# GNG2 – Guanine nucleotide-binding protein G(I)/G(S)/G(O) subunit gamma-2 in Homo sapiens (entries 1 to 221 of 442)

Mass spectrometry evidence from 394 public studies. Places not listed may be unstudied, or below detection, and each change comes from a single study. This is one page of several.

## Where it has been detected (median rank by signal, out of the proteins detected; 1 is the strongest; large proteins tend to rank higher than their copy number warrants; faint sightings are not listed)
telencephalic organoids: #85 of 5900 (1 study)
neurons: #140 of 5800 (1 study)
double-positive cells: #170 of 5800 (1 study)
CD4+ CAR-T cells: #180 of 5100 (1 study)
CD8+ CAR-T cells: #240 of 6400 (1 study)
cerebral cortex: #310 of 4600 (6 studies, 190 to 4500)
temporal lobe: #300 of 3800 (1 study)
frontal lobe: #280 of 3000 (1 study)
hippocampus: #320 of 3000 (2 studies, 220 to 420)
iPSC-derived dopaminergic neurons: #570 of 8800 (1 study)
induced neurons: #490 of 5900 (5 studies, 84 to 3300)
iPSC-derived midbrain dopaminergic neurons: #570 of 6800 (2 studies, 410 to 730)
parietal cortex: #420 of 3700 (1 study)
pheochromocytoma cells: #420 of 3600 (1 study)
adipose tissue mast cells: #390 of 3000 (1 study)
pluripotent stem cell-derived neurons: #460 of 4100 (1 study)
middle temporal gyrus: #410 of 3200 (1 study)
skin mast cells: #390 of 2900 (1 study)
amygdala: #310 of 1700 (1 study)
occipital cortex: #480 of 3800 (1 study)
tonsil: #590 of 5000 (1 study)
subcutaneous adipose tissue: #470 of 3100 (4 studies, 190 to 670)
NB4 cells: #530 of 3800 (1 study)
differentiated neural progenitor cells: #660 of 5900 (1 study)
duodenum: #300 of 1200 (1 study)
neutrophils: #460 of 2900 (5 studies, 260 to 1600)
blood neutrophils: #490 of 3000 (6 studies, 140 to 1500)
temporal cortex: #630 of 4800 (2 studies, 450 to 820)
cerebellar white matter: #290 of 890 (1 study)
high-grade glioma: #580 of 3500 (2 studies, 540 to 630)
leukemic stem/progenitor cells: #890 of 7800 (1 study)
subplate: #300 of 830 (1 study)
sensorimotor cortex: #590 of 3200 (1 study)
cerebellar cortex: #300 of 790 (1 study)
brain: #730 of 4500 (4 studies, 260 to 970)
frontal cortex: #660 of 3500 (6 studies, 350 to 910)
mobilized peripheral blood CD34+ cells: #1000 of 8300 (1 study)
cholangiocytes: #980 of 7500 (1 study)
neural stem cells: #1100 of 8400 (2 studies, 830 to 1400)
chronic lymphocytic leukemia cells: #800 of 4000 (2 studies, 550 to 1000)
neural progenitor cells: #1000 of 6500 (4 studies, 510 to 3000)
breast: #900 of 5000 (2 studies, 700 to 1100)
spinal cord: #380 of 820 (1 study)
medulla oblongata: #720 of 2900 (1 study)
SK-N-BE(2)-C cells: #920 of 4700 (1 study)
cortical neurons: #620 of 2200 (1 study)
CD4+ T cells: #1200 of 7700 (3 studies, 250 to 1600)
cortical organoids: #750 of 3000 (2 studies, 310 to 1200)
differentiated SH-SY5Y cells: #500 of 1300 (1 study)
CD8+ T cells: #640 of 2100 (2 studies, 510 to 780)
cerebral organoids: #1100 of 6100 (7 studies, 860 to 1700)
skin-derived mast cells: #910 of 4100 (1 study)
induced regulatory T cells: #850 of 3500 (1 study)
olfactory bulb: #840 of 3300 (1 study)
glioblastoma tumor: #820 of 3100 (1 study)
T cells: #850 of 3300 (4 studies, 420 to 1200)
midbrain organoids: #730 of 2500 (1 study)
activated CD4+ T cells: #880 of 3400 (1 study)
lentoid bodies: #1400 of 8700 (1 study)
medulloblastoma: #1400 of 7700 (2 studies, 650 to 2100)
substantia nigra: #880 of 3200 (4 studies, 240 to 2000)
aortic valve: #980 of 3800 (1 study)
KG-1a cells: #1200 of 6000 (1 study)
spleen: #920 of 3200 (1 study)
iPSC-derived neural cells: #1600 of 8300 (1 study)
prefrontal cortex: #700 of 1600 (3 studies, 370 to 1100)
iPSC-derived midbrain progenitor cells: #1400 of 6700 (1 study)
visceral adipose tissue: #850 of 2300 (3 studies, 460 to 920)
umbilical cord blood: #840 of 2200 (1 study)
memory T cells: #1400 of 5500 (1 study)
CD4+CCR6+ T cells: #1300 of 5000 (1 study)
intestine: #860 of 2200 (1 study)
skull: #1300 of 5100 (1 study)
premotor cortex: #1100 of 3700 (1 study)
iPSC-derived macrophages: #1800 of 9100 (1 study)
white matter: #960 of 2600 (5 studies, 400 to 1400)
epiretinal membrane: #650 of 1200 (1 study)
glioblastoma: #1400 of 5000 (4 studies, 660 to 2800)
monocyte-derived macrophages: #1500 of 5700 (3 studies, 970 to 2700)
vertebra: #1500 of 5700 (1 study)
LOUCY cells: #1200 of 3600 (1 study)
sputum: #1000 of 2600 (1 study)
MD55A3 cells: #1800 of 7700 (1 study)
brainstem: #1300 of 4000 (1 study)
iPSC-derived neurons: #1700 of 6900 (5 studies, 230 to 4900)
naive T cells: #1600 of 5400 (1 study)
PEER cells: #1300 of 3400 (1 study)
dermal fibroblasts: #1600 of 5400 (6 studies, 880 to 3200)
CCRF-CEM cells: #1400 of 3600 (1 study)
hESC-derived organoids: #1900 of 7200 (1 study)
iPSC-derived podocytes: #1300 of 3400 (1 study)
iPSC-derived cortical neurons: #1700 of 5500 (2 studies, 460 to 2900)
pancreatic islets: #1700 of 5200 (2 studies, 870 to 2500)
medulloblastoma tumor: #2100 of 8300 (1 study)
KG-1 cells: #1800 of 6000 (1 study)
SEM cells: #2100 of 8100 (1 study)
blood: #1400 of 3400 (1 study)
HSB-2 cells: #1400 of 3300 (1 study)
brown adipocytes: #1300 of 3100 (1 study)
Jurkat cells: #1800 of 5900 (16 studies, middle half 1300 to 2200)
lung: #1800 of 5800 (5 studies, 650 to 5200)
iPSC-derived microglia: #1900 of 6500 (3 studies, 1000 to 2100)
dermis: #1200 of 2500 (2 studies, 570 to 1900)
right atrial appendage: #1500 of 3900 (1 study)
NB1 cells: #2200 of 8300 (2 studies, 2100 to 2300)
RD cells: #2200 of 7700 (2 studies, 1700 to 2600)
neuroblastoma cells: #1300 of 2700 (2 studies, 1000 to 1600)
fibroblastic foci: #1300 of 2700 (1 study)
cerebellum: #1600 of 3700 (4 studies, 630 to 2400)
colon submucosa/wall: #1400 of 3000 (1 study)
colon mucosa: #1800 of 4600 (2 studies, 1400 to 2100)
Ewing sarcoma cells: #2300 of 7300 (1 study)
PSN1 cells: #2500 of 8900 (1 study)
jejunal enterocytes: #2100 of 6200 (1 study)
interventricular septum: #2000 of 5400 (1 study)
dorsolateral prefrontal cortex: #1400 of 2800 (1 study)
hepatic stellate cells: #2200 of 6400 (1 study)
monocytes: #1700 of 3900 (1 study)
muscle-tendon tissue: #1500 of 3000 (1 study)
paraganglioma: #1600 of 3500 (1 study)
melanoma tumor: #1400 of 2700 (1 study)
mature monocyte-derived dendritic cells: #1700 of 3800 (1 study)
skin fibroblasts: #1800 of 4500 (3 studies, 200 to 2300)
mature monocyte-derived dendritic cells (Homo sapiens with human herpesvirus 1): #1700 of 3800 (1 study)
ALL-SIL cells: #1600 of 3300 (1 study)
white blood cells: #1300 of 2100 (2 studies, 280 to 2300)
pancreatic tumor: #2600 of 8200 (2 studies, 1300 to 3900)
HFE145 cells: #1400 of 2400 (1 study)
seminal vesicle: #1200 of 1800 (1 study)
thymus: #1600 of 3100 (1 study)
prostate: #1400 of 2500 (1 study)
DKFZ-BT66 cells: #2200 of 5700 (1 study)
CD8+ T cell clones: #1500 of 2800 (1 study)
SU-DIPGXIII cells: #1500 of 2600 (1 study)
neural stem cell spheroids: #1500 of 2600 (1 study)
colon: #1900 of 4400 (4 studies, 1100 to 2300)
ileum: #1800 of 3500 (1 study)
appendix: #1300 of 2000 (1 study)
macrophages: #1900 of 3900 (1 study)
head and neck squamous cell carcinoma tumor: #2900 of 9200 (1 study)
P12-ICHIKAWA cells: #1700 of 3300 (1 study)
mature monocyte-derived dendritic cells (Homo sapiens with human herpesvirus 2): #1900 of 3800 (1 study)
myotubes: #2100 of 4800 (1 study)
monocyte-derived mature dendritic cells: #1900 of 3900 (1 study)
jejunal mucosa: #2500 of 6400 (1 study)
pelvis: #2300 of 5400 (1 study)
liver: #2200 of 4900 (7 studies, 1000 to 5100)
low-density neutrophils: #1800 of 3200 (1 study)
SK-N-BE(2) cells: #2500 of 6600 (2 studies, 1600 to 3500)
retina: #1400 of 2100 (1 study)
kidney organoids: #1900 of 3500 (1 study)
iPSC-derived astrocytes: #2500 of 6100 (2 studies, 2400 to 2600)
femoral artery: #1900 of 3600 (1 study)
esophagus: #1900 of 3400 (1 study)
peripheral blood AML blasts: #2400 of 5500 (1 study)
A375 cells: #2700 of 6800 (7 studies, 1400 to 6200)
UT-7 cells: #2500 of 5900 (1 study)
iPSC-derived cardiomyocytes: #3100 of 8800 (2 studies, 2100 to 4000)
Kasumi-1 cells: #2400 of 5200 (2 studies, 2200 to 2500)
monocyte-derived mature dendritic cells (Homo sapiens with Human alphaherpesvirus 1): #2100 of 3900 (1 study)
MOLT-4 cells: #2600 of 6100 (1 study)
skin: #2000 of 3400 (3 studies, 1100 to 2100)
craniopharyngioma: #2000 of 3600 (1 study)
monocyte-derived mature dendritic cells (Homo sapiens with Human alphaherpesvirus 2): #2100 of 3900 (1 study)
rectal cancer: #2200 of 4000 (1 study)
colorectal tumor: #3500 of 10000 (1 study)
intermediate monocytes: #2300 of 4100 (1 study)
left ventricle: #2700 of 5600 (4 studies, 1700 to 3400)
iPSC-derived astrocytes (Homo sapiens with JC polyomavirus): #3100 of 7600 (1 study)
OCI-AML3 cells: #2400 of 4300 (1 study)
MOLT-16 cells: #2100 of 3400 (1 study)
right atrium: #2600 of 5300 (1 study)
PC-3 cells: #3200 of 7600 (3 studies, 3000 to 3600)
placental villi (Homo sapiens with Zika virus): #2100 of 3200 (1 study)
placental villi: #2100 of 3200 (1 study)
stem cell-derived cardiomyocyte aggregates: #2300 of 4000 (1 study)
CD3+ T cells: #2000 of 3100 (1 study)
peripheral blood mononuclear cells: #2900 of 6300 (3 studies, 1100 to 4100)
ovarian tumor: #3200 of 7700 (2 studies, 2400 to 4100)
MEG-01 cells: #3200 of 7300 (2 studies, 2200 to 4200)
pancreatic cancer cells: #3000 of 6300 (1 study)
exocrine pancreas: #3100 of 6700 (1 study)
liver sinusoidal endothelial cells: #3200 of 6800 (1 study)
BeWo b30 cells: #2200 of 3400 (1 study)
kidney tubules: #2700 of 5000 (1 study)
peripheral blood leukemia cells: #2900 of 5600 (3 studies, 2800 to 3900)
temporal artery: #2500 of 4200 (1 study)
MRC-5 cells: #2300 of 3500 (1 study)
skeletal muscle: #2400 of 3700 (2 studies, 2100 to 2700)
SH-SY5Y cells: #3300 of 7100 (10 studies, middle half 1400 to 4100)
heart left ventricle: #3300 of 6800 (2 studies, 2700 to 3900)
lung tumor: #3300 of 6600 (3 studies, 2600 to 4400)
pancreatic neuroendocrine neoplasm: #3400 of 7000 (1 study)
SK-N-SH cells (Homo sapiens with Severe acute respiratory syndrome coronavirus 2): #2800 of 4600 (1 study)
carotid atherosclerotic plaque: #2700 of 4400 (1 study)
iPSC-derived neuronal cells: #3500 of 7600 (1 study)
melanoma: #3200 of 6100 (2 studies, 2200 to 4300)
A375R cells: #3100 of 5600 (1 study)
HSMM-C3 cells: #2700 of 4100 (1 study)
AML blasts: #3100 of 5000 (1 study)
left atrium: #3100 of 5300 (1 study)
lymphoma cell lines: #4100 of 9100 (1 study)
liver metastasis: #3700 of 7000 (1 study)
RPE-1 cells: #3000 of 4600 (1 study)
SET-2 cells: #3400 of 5900 (1 study)
proximal tubular epithelial cells: #3600 of 6400 (1 study)
synovial fibroblasts: #3500 of 6000 (1 study)
SD-1 cells: #3400 of 5700 (1 study)
IMR-90 cells: #3900 of 7500 (1 study)
CD34+ hematopoietic stem/progenitor cells: #3800 of 7000 (1 study)
HMy2.C1R cells: #4000 of 7700 (1 study)
foreskin fibroblasts: #3900 of 7200 (1 study)
cardiac organoids: #3800 of 6600 (1 study)
breast tumor: #3900 of 6700 (1 study)
U937 cells: #3400 of 4900 (3 studies, 1900 to 4700)
MEL202 R625G-DEG cells: #4300 of 7900 (1 study)
pelvis bone marrow: #3600 of 5500 (1 study)
Mono-Mac-6 cells: #3800 of 6000 (1 study)
GAMG cells: #4300 of 7400 (1 study)
SK-N-BE(2) cells (Homo sapiens with Human alphaherpesvirus 3): #3800 of 5600 (1 study)
MM6 cells: #3900 of 5900 (1 study)